TG 18:0_34:2

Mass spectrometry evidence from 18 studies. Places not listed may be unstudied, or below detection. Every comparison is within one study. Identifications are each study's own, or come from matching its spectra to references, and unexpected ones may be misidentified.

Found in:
• blood plasma (Homo sapiens): 3 studies
• liver (Mus musculus): 2 studies
• blood serum (Bos taurus): 1 study
• blood serum (Homo sapiens): 1 study
• umbilical cord blood plasma (Homo sapiens): 1 study
• MCF-7 cells (Homo sapiens): 1 study
• T-47D cells (Homo sapiens): 1 study
• feces (Homo sapiens): 1 study
• A549 cells (Homo sapiens): 1 study
• T3M4 cells (Homo sapiens): 1 study
• bone marrow-derived macrophages (Mus musculus): 1 study
• liver tumor (Mus musculus): 1 study
• blood plasma (Mus musculus): 1 study
• mPDAC1 cells (Mus musculus): 1 study
• pancreatic cancer cells (Mus musculus): 1 study
• white adipose tissue (Myotis lucifugus): 1 study
• liver (Rattus norvegicus): 1 study

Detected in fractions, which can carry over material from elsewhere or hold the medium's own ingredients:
• SH-SY5Y cells, endolysosomes (Homo sapiens): 1 study

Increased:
• plasma of mice bearing A375 human melanoma xenografts | long-chain triglyceride ketogenic diet vs control diet | 5.7x (n=11)
• plasma of mice bearing A375 human melanoma xenografts | LCT-MCT ketogenic diet vs control diet | 4.9x (n=10)
• plasma of mice bearing WM3000 human melanoma xenografts | long-chain triglyceride ketogenic diet vs control diet | 9x (n=12)
• plasma of mice bearing WM3000 human melanoma xenografts | LCT-MCT ketogenic diet vs control diet | 6.9x (n=12); this study has 3 more such comparisons
• bone marrow-derived macrophages from male C57BL/6J mice | acetylated LDL preload vs untreated | 43x (n=4)
• bone marrow-derived macrophages from male C57BL/6J mice | TLR2 ligand (48 h) vs untreated | 2.3x (n=4)
• bone marrow-derived macrophages from male C57BL/6J mice | TLR3 ligand (48 h) vs untreated | 18x (n=4)
• bone marrow-derived macrophages from male C57BL/6J mice | TLR4 ligand (48 h) vs untreated | 45x (n=4); this study has 5 more such comparisons
• bone marrow-derived macrophages differentiated in culture from C57BL/6J mice | TLR3 ligand (24 h) vs untreated | 1.8x (n=4)
• bone marrow-derived macrophages differentiated in culture from C57BL/6J mice | TLR4 ligand (24 h) vs untreated | 1.7x (n=4)
• bone marrow-derived macrophages differentiated in culture from C57BL/6J mice | TLR2 ligand (48 h) vs untreated | 2.7x (n=4)
• bone marrow-derived macrophages differentiated in culture from C57BL/6J mice | TLR3 ligand (48 h) vs untreated | 12x (n=4); this study has 3 more such comparisons
• bone marrow-derived macrophages from C57BL/6J mice | TLR2 ligand (48 h) vs untreated, wild type | 3.3x (n=4)
• bone marrow-derived macrophages from C57BL/6J mice | TLR3 ligand (48 h) vs untreated, wild type | 7.6x (n=3)
• bone marrow-derived macrophages from C57BL/6J mice | TLR4 ligand (48 h) vs untreated, wild type | 13x (n=4)
• bone marrow-derived macrophages from C57BL/6J mice | TLR2 ligand (48 h) vs untreated, TRIF knockout | 3.1x (n=4); this study has 2 more such comparisons
• bone marrow-derived macrophages from C57BL/6J mice | TLR2 ligand (48 h) vs untreated | 3.1x (n=4)
• bone marrow-derived macrophages from C57BL/6J mice | TLR3 ligand (48 h) vs untreated | 20x (n=4)
• bone marrow-derived macrophages from C57BL/6J mice | TLR4 ligand (48 h) vs untreated | 14x (n=4)
• bone marrow-derived macrophages from C57BL/6J mice | TLR7 ligand (48 h) vs untreated | 11x (n=4); this study has 2 more such comparisons
• bone marrow-derived macrophages from C57BL/6J mice, wild-type | interferon-gamma vs untreated | 1.6x (n=4)
• bone marrow-derived macrophages from C57BL/6J mice, wild-type | TLR3 ligand vs untreated | 5.6x (n=4)
• bone marrow-derived macrophages from C57BL/6J mice, wild-type | TLR4 ligand vs untreated | 4.3x (n=4)
• bone marrow-derived macrophages from C57BL/6J mice, wild-type | TLR4 ligand plus interferon-gamma vs untreated | 12x (n=4); this study has 3 more such comparisons
• liver of adult male C57BL/6N mice | high fat diet vs control diet, both PBS injected | 7.3x (n=4)
• human MCF-7 breast cancer cells | giredestrant (2 days) vs DMSO | 1.6x (n=4)
• human MCF-7 breast cancer cells | giredestrant (7 days) vs DMSO | 1.8x (n=4)
• human MCF-7 breast cancer cells | giredestrant (1 nM, 7 days) vs DMSO | 1.8x (n=4)
• human MCF-7 breast cancer cells | palbociclib (200 nM, 7 days) vs DMSO | 1.9x (n=4)
• human MCF-7 breast cancer cells | giredestrant plus palbociclib (7 days) vs DMSO | 4x (n=4)

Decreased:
• KrasG12D; Trp53-null mouse pancreatic ductal adenocarcinoma cells (mPDAC1) cultured in TIFM | lipid-depleted vs lipid-replete serum, in TIFM | 1.8x (n=3)
• human T-47D breast cancer cells | giredestrant (1 nM, 7 days) vs DMSO | 1.5x (n=4)
• human T-47D breast cancer cells | giredestrant plus palbociclib (7 days) vs DMSO | 1.8x (n=4)